# Effect of deleting fleQ on the proteome of engineered Pseudomonas putida KT2440 strain 2162

FleQ is the master transcriptional regulator of flagellar and chemotaxis genes in Pseudomonas. In P. putida it also controls the large surface adhesin LapA together with the second messenger c-di-GMP. Here fleQ was deleted from strain 2162, a KT2440 derivative engineered to couple production of the pigment indigoidine to growth on para-coumarate, and whole-cell proteomes were compared with the parent.

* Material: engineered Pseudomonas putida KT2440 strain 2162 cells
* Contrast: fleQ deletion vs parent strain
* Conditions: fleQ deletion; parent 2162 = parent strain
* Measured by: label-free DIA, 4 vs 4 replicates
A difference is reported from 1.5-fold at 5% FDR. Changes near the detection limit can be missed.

Of 1777 proteins tested, 137 were higher and 93 lower in “fleQ deletion” than in “parent 2162”.

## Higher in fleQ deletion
* Type VI secretion system baseplate subunit TssF (PP_3097) [22-fold]
* ImcF-like family protein (PP_3091) [9.9-fold]
* Catabolite gene activator Crp (crp) [6.5-fold]
* OmpA domain protein (PP_3090) [6.3-fold]
* Cytochrome c oxidase subunit 2 (PP_0103) [6.2-fold]
* Type VI secretion protein (PP_3100) [5.6-fold]
* Heat shock protein, HSP20 family (PP_3234) [5.4-fold]
* Alginate biosynthesis transcriptional activator (algZ) [5-fold]
* Type VI secretion system lipoprotein TssJ (PP_3094) [4.9-fold]
* Type IV / VI secretion system DotU domain-containing protein (PP_3092) [4.5-fold]
* Type VI secretion system baseplate subunit TssK (PP_3093) [4.4-fold]
* Transporter, NCS1 nucleoside transporter family (PP_4035) [4.1-fold]
* Agglutination protein (tolC) [4-fold]
* Branched-chain amino acid ABC transporter, ATP-binding protein (PP_4863) [4-fold]
* Acyl-CoA thioesterase II, putative (PP_2308) [3.9-fold]
* ADP/GDP-polyphosphate phosphotransferase (PP_0712) [3.9-fold]
* Polysaccharide export protein, putative (PP_3126) [3.8-fold]
* Excinuclease ABC, A subunit, putative (PP_3087) [3.8-fold]
* PNPLA domain-containing protein (PP_2305) [3.7-fold]
* Cytochrome c family protein (PP_3623) [3.7-fold]
* Oxidoreductase, putative (PP_3249) [3.6-fold]
* ImpA N-terminal domain-containing protein (PP_3088) [3.6-fold]
* Chaperone-associated ATPase, putative (PP_3095) [3.6-fold]
* Gamma-glutamyltransferase (ggt-1) [3.5-fold]
* Acetyltransferase, GNAT family (PP_3289) [3.5-fold]
* Dehydrogenase subunit, putative (PP_1661) [3.4-fold]
* Ketoglutarate semialdehyde dehydrogenase (PP_3602) [3.4-fold]
* Periplasmic binding protein, putative (PP_3954) [3.4-fold]
* DUF1780 domain-containing protein (PP_0628) [3.3-fold]
* Protein OrfX2/OrfX3/P47 domain-containing protein (PP_2006) [3.3-fold]
* Aldehyde dehydrogenase (PP_5120) [3.2-fold]
* N-carbamoyl-beta-alanine amidohydrolase, putative (PP_4034) [3.2-fold]
* Amino acid ABC transporter, periplasmic amino acid-binding protein (PP_4748) [3.1-fold]
* Dihydroorotate dehydrogenase family protein (PP_4038) [3.1-fold]
* Uricase/urate oxidase (PP_3099) [3-fold]
* Glycosyl transferase, putative (PP_3135) [3-fold]
* Malto-oligosyltrehalose trehalohydrolase (PP_4051) [3-fold]
* Copper chaperone PCu(A)C (PP_4836) [2.9-fold]
* Acetyltransferase, GNAT family (PP_3232) [2.9-fold]
* Glutamate synthase, small subunit, putative (PP_4037) [2.9-fold]
* Gamma-glutamyltransferase (ggt-2) [2.9-fold]
* Polyamine ABC transporter, periplasmic polyamine-binding protein (PP_1486) [2.8-fold]
* DNA-binding protein HU-alpha (hupA) [2.8-fold]
* Activator of Hsp90 ATPase homologue 1/2-like C-terminal domain-containing protein (PP_4554) [2.8-fold]
* Type 1 pili usher pathway chaperone CsuC (csuC) [2.7-fold]
* Amidohydrolase 3 domain-containing protein (PP_5252) [2.7-fold]
* MaoC domain protein (PP_4817) [2.6-fold]
* Transcriptional regulator, LysR family (PP_3534) [2.5-fold]
* Metallopeptidase, zinc binding (PP_4657) [2.5-fold]
* Hydrolase, isochorismatase family (PP_0711) [2.5-fold]
* Sugar ABC transporter, periplasmic sugar-binding protein (PP_1015) [2.5-fold]
* Lipoprotein, putative (PP_0576) [2.5-fold]
* General amino acid ABC transporter, periplasmic binding protein (aapJ) [2.5-fold]
* BNR domain protein (PP_2018) [2.4-fold]
* Alkyl hydroperoxide reductase AhpD (PP_2422) [2.4-fold]
* Agmatine deiminase (aguA) [2.4-fold]
* 4-hydroxybenzoate hydroxylase (pobA) [2.3-fold]
* Exopolysaccharide transport protein, putative (PP_3127) [2.3-fold]
* Trehalose synthase, putative (PP_4059) [2.3-fold]
* Glycine dehydrogenase (decarboxylating) 2 (gcvP2) [2.3-fold]
* Metallo-beta-lactamase family protein (PP_1775) [2.3-fold]
* peptidoglycan glycosyltransferase (PP_1058) [2.2-fold]
* Alpha-1,4-glucan:maltose-1-phosphate maltosyltransferase (glgE) [2.2-fold]
* 4-alpha-glucanotransferase (malQ) [2.2-fold]
* Poly(3-hydroxyalkanoate) polymerase 2 (phaC) [2.2-fold]
* Uncharacterized protein (PP_3536) [2.2-fold]
* Enoyl-CoA hydratase/isomerase family protein (PP_1412) [2.2-fold]
* ACT domain protein (PP_0357) [2.2-fold]
* Acyl-CoA dehydrogenase, putative (PP_1893) [2.2-fold]
* Acyl-CoA dehydrogenase family protein (PP_2216) [2.1-fold]
* Pyrroloquinoline-quinone synthase (pqqC) [2.1-fold]
* Acyl-CoA ligase (fadDx) [2.1-fold]
* Acetyl-coenzyme A synthetase 2 (acsA2) [2.1-fold]
* Guanine aminohydrolase (gad) [2.1-fold]
* ThiJ/PfpI family protein (PP_3431) [2.1-fold]
* Soluble lytic transglycosylase, putative (PP_2130) [2-fold]
* Protein secretion ABC efflux system, membrane fusion protein (PP_0803) [2-fold]
* Tail-specific protease prc (prc) [2-fold]
* Enoyl-CoA hydratase/isomerase family protein (PP_4030) [2-fold]
* OsmY-related protein (PP_4707) [2-fold]
* Organic hydroperoxide resistance protein (ohr) [2-fold]
* OmpA family protein (PP_1121) [2-fold]
* Isocitrate dehydrogenase (icd) [2-fold]
* Transporter (PP_2853) [2-fold]
* Surface adhesion protein, putative (PP_0806) [1.9-fold]
* Polyamine ABC transporter, periplasmic polyamine-binding protein (PP_0412) [1.9-fold]
* Cold-shock domain family protein (PP_0985) [1.9-fold]
* Branched-chain amino acid ABC transporter, periplasmic amino acid-binding protein (PP_4867) [1.9-fold]
* 3-hydroxyacyl-CoA dehydrogenase FadB2x (fadB2x) [1.9-fold]
* Oxidoreductase, FAD-binding, putative (PP_5154) [1.9-fold]
* Polyamine-transporting ATPase (PP_0411) [1.9-fold]
* Acyl-CoA dehydrogenase, putative (PP_4780) [1.9-fold]
* Catalase-peroxidase (katG) [1.8-fold]
* Heavy metal translocating P-type ATPase (PP_0586) [1.8-fold]
* Cytochrome c oxidase, cbb3-type, subunit II (ccoO-2) [1.8-fold]
* Integral membrane protein (PP_2526) [1.8-fold]
* DUF1329 domain-containing protein (PP_0766) [1.8-fold]
* UPF0229 protein PP_0396 (PP_0396) [1.8-fold]
* DUF3313 domain-containing protein (PP_3145) [1.8-fold]
* Anti-sigma F factor antagonist, putative (PP_4364) [1.8-fold]
* Protocatechuate 3,4-dioxygenase, alpha subunit (pcaG) [1.8-fold]
* Cytochrome c oxidase, cbb3-type, subunit I (ccoN-2) [1.8-fold]
* Branched-chain amino acid ABC transporter, periplasmic amino acid-binding protein (braC) [1.8-fold]
* Glutathione peroxidase (PP_1686) [1.8-fold]
* Carboxyvinyl-carboxyphosphonate phosphorylmutase, putative (PP_1510) [1.7-fold]
* Dipeptide ABC transporter, periplasmic peptide-binding protein (PP_0885) [1.7-fold]
* Protocatechuate 3,4-dioxygenase, beta subunit (pcaH) [1.7-fold]
* Quinone reductase (chrR) [1.7-fold]
* Dipeptide ABC transporter, periplasmic peptide-binding protein (PP_0884) [1.7-fold]
* Polyhydroxyalkanoate granule-associated protein GA2 (PP_5007) [1.7-fold]
* DUF4174 domain-containing protein (PP_2396) [1.7-fold]
* DUF883 domain-containing protein (PP_2105) [1.6-fold]
* Dienelactone hydrolase family protein (PP_1184) [1.6-fold]
* Enoly-coenzyme A hydratase/isomerase family protein (PP_3491) [1.6-fold]
* Type VI secretion system effector, Hcp1 family (PP_3089) [1.6-fold]
* Hydrolase, isochorismatase family (PP_2233) [1.6-fold]
* 1,4-alpha-glucan branching enzyme GlgB (glgB) [1.6-fold]
* DUF883 domain-containing protein (PP_2189) [1.6-fold]
* Ethanolamine ammonia-lyase small subunit (eutC) [1.6-fold]
* Esterase (est) [1.6-fold]
* Alcohol dehydrogenase, zinc-containing (PP_1816) [1.6-fold]
* CHAD domain-containing protein (PP_2307) [1.6-fold]
* LysM domain protein (PP_0258) [1.6-fold]
* Oxidoreductase, short-chain dehydrogenase/reductase family (PP_2507) [1.6-fold]
* Aconitate hydratase (acnA) [1.6-fold]
* Oxidoreductase, short chain dehydrogenase/reductase family (PP_0592) [1.6-fold]
* Betaine aldehyde dehydrogenase, putative (PP_1481) [1.6-fold]
* UPF0312 protein PP_4981 (PP_4981) [1.6-fold]
* Ornithine carbamoyltransferase, catabolic (arcB) [1.5-fold]
* ABC transporter, periplasmic binding protein (PP_1726) [1.5-fold]
* Acetyltransferase, GNAT family (PP_0541) [1.5-fold]
* Glycine betaine/L-proline ABC transporter, periplasmic binding protein (PP_0296) [1.5-fold]
* Alginate regulatory protein AlgP (algP) [1.5-fold]
* Amino acid ABC transporter, periplasmic amino acid-binding protein (PP_1071) [1.5-fold]
* Uncharacterized protein (PP_3611) [1.5-fold]

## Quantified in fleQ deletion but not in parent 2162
* Sugar ABC transporter, periplasmic sugar-binding protein, putative (PP_2264) [4/4 replicates]
* Lipoprotein (PP_5319) [4/4 replicates]

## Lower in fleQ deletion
* Surface adhesion protein, putative (PP_0168) [22-fold]
* Protein-glutamate methylesterase/protein-glutamine glutaminase of group 1 operon (cheB1) [20-fold]
* Hydrolase, haloacid dehalogenase-like family (PP_2052) [16-fold]
* HlyD family secretion protein (PP_0166) [15-fold]
* Site-determining protein (fleN) [10-fold]
* Flagellar brake protein YcgR (ycgR) [8.6-fold]
* Toxin secretion ATP-binding protein (PP_0167) [8.6-fold]
* Alkanesulfonate monooxygenase (ssuD) [6.6-fold]
* Glycine betaine/carnitine/choline ABC transporter, permease protein, putative (PP_0869) [5.6-fold]
* Methyl-accepting chemotaxis transducer (PP_2310) [5.6-fold]
* Nitrogen regulatory protein P-II (PP_5234) [5.2-fold]
* Succinic-semialdehyde dehydrogenase, putative (PP_2488) [5.2-fold]
* Methyl-accepting chemotaxis protein McpS (mcpS) [5-fold]
* Luciferase-like monooxygenase (PP_0088) [4.6-fold]
* ATP-binding protein (PP_3024) [4-fold]
* Antioxidant protein LsfA (lsfA) [3.7-fold]
* Histidine utilization repressor (hutC) [3.6-fold]
* Glycine betaine/carnitine/choline ABC transporter, periplasmic binding protein, putative (PP_0870) [3-fold]
* 8-amino-7-oxononanoate synthase (bioF) [2.7-fold]
* Terminase (PP_2309) [2.6-fold]
* Tetratricopeptide repeat protein (PP_1363) [2.6-fold]
* Sulfate ABC transporter, periplasmic sulfate-binding protein (cysP) [2.6-fold]
* Glycine betaine/carnitine/choline ABC transporter, ATP-binding protein, putative (PP_0868) [2.5-fold]
* Acetyl-coenzyme A synthetase 1 (acsA1) [2.5-fold]
* Chromosome partitioning protein ParA (PP_0693) [2.4-fold]
* Glycosyl transferase, putative (PP_1786) [2.3-fold]
* Phosphomannomutase (xanA) [2.3-fold]
* Helicase HerA central domain-containing protein (PP_4448) [2.2-fold]
* Oxidoreductase, short chain dehydrogenase/reductase family (PP_0488) [2.2-fold]
* CBS domain protein (PP_0354) [2.2-fold]
* Type I restriction-modification system, M subunit (hsdM) [2.2-fold]
* Ribosomal RNA small subunit methyltransferase A (rsmA) [2.1-fold]
* Sulfate/thiosulfate import ATP-binding protein CysA (cysA) [2.1-fold]
* Dyp-type peroxidase family protein (PP_3248) [2.1-fold]
* PhoH family protein (PP_4787) [2-fold]
* Porin E (oprE) [2-fold]
* Aminoglycoside phosphotransferase (PP_2791) [1.9-fold]
* Uncharacterized protein (PP_3904) [1.9-fold]
* Phosphomethylpyrimidine synthase (thiC) [1.9-fold]
* Ornithine decarboxylase, putative (PP_0864) [1.9-fold]
* DUF6285 domain-containing protein (PP_2792) [1.8-fold]
* Transcriptional regulator, GntR family (PP_4283) [1.8-fold]
* Protein RecA (recA) [1.7-fold]
* Xenobiotic reductase B (xenB) [1.7-fold]
* 6-phosphogluconate dehydratase (edd) [1.7-fold]
* Peptide chain release factor 3 (prfC) [1.7-fold]
* Homoserine O-succinyltransferase (metXS) [1.7-fold]
* Isocitrate lyase (aceA) [1.7-fold]
* Glutamate dehydrogenase (gdhA) [1.6-fold]
* Large ribosomal subunit protein uL30 (rpmD) [1.6-fold]
* Lon protease (lon-1) [1.6-fold]
* Glucans biosynthesis protein G (opgG) [1.6-fold]
* RNA polymerase sigma factor RpoS (rpoS) [1.6-fold]
* Aldolase/synthase, putative (PP_1791) [1.5-fold]
* Transcriptional regulator Anr (anr) [1.5-fold]
* Homocysteine S-methyltransferase family protein (PP_0658) [1.5-fold]

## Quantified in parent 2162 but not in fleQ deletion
* Flagellin (fliC) [4/4 replicates]
* Transcriptional regulator FleQ (fleQ) [4/4 replicates]
* Flagellar hook-associated protein 2 (fliD) [4/4 replicates]
* Negative regulator of flagellin synthesis FlgM (flgM) [4/4 replicates]
* Histidine kinase (cheA) [4/4 replicates]
* Transcriptional factor-related protein (PP_0173) [4/4 replicates]
* Flagellar hook-associated protein FlgK (flgK) [4/4 replicates]
* Methyl-accepting chemotaxis transducer (PP_0584) [4/4 replicates]
* Methyl-accepting chemotaxis protein McpG (mcpG) [4/4 replicates]
* Protein phosphatase CheZ (cheZ) [4/4 replicates]
* Flagellar hook-associated protein FlgL (flgL) [4/4 replicates]
* Aerotaxis receptor Aer-2 (aer-2) [4/4 replicates]
* Pyrroloquinoline quinone biosynthesis protein PqqE (PP_0367) [4/4 replicates]
* Flagellin FlaG, putative (PP_4377) [4/4 replicates]
* Chemotaxis protein CheV (cheV-3) [4/4 replicates]
* Outer membrane protein, OmpA family (PP_1087) [4/4 replicates]
* Flagellar motor switch protein FliN (fliN) [4/4 replicates]
* Methyl-accepting chemotaxis protein McpP (mcpP) [4/4 replicates]
* Response regulator (PP_5324) [4/4 replicates]
* ParA family protein (PP_4334) [4/4 replicates]
* Flagellar biosynthetis protein FliS (fliS) [4/4 replicates]
* Motility protein, MotB family (PP_4904) [4/4 replicates]
* Sensor histidine kinase (PP_0769) [4/4 replicates]
* Flagellar hook protein FlgE (flgE) [4/4 replicates]
* Flagellar motor protein MotA (motA) [4/4 replicates]
* Flagellar motor switch protein FliM (fliM) [4/4 replicates]
* Methyl-accepting chemotaxis protein PcaY (pcaY) [4/4 replicates]
* Chemotaxis protein CheV (chev-2) [4/4 replicates]
* Response regulator/TPR domain protein (PP_0768) [4/4 replicates]
* RNA polymerase sigma factor FliA (fliA) [4/4 replicates]
* Biotin synthase (bioB) [4/4 replicates]
* DNA primase (dnaG) [4/4 replicates]
* Flagellar basal-body rod protein FlgF (flgF) [4/4 replicates]
* Uncharacterized protein (PP_4406) [4/4 replicates]
* Flagellar biosynthetic protein FlhF (flhF) [4/4 replicates]
* Flagellar basal-body rod protein FlgC (flgC) [4/4 replicates]
* ABC transporter, periplasmic binding protein, putative (PP_0221) [4/4 replicates]

Flagellin, hook-associated proteins (FliD, FlgK, FlgL) and chemotaxis proteins such as CheA, CheZ and McpG were not detected in the deletion, and the flagellar regulators FleN and FlgM also fall. The putative surface adhesin PP_0168 and its adjacent secretion proteins PP_0166 and PP_0167 drop sharply. In contrast, many proteins of the type VI secretion cluster PP_3088–PP_3100 rise.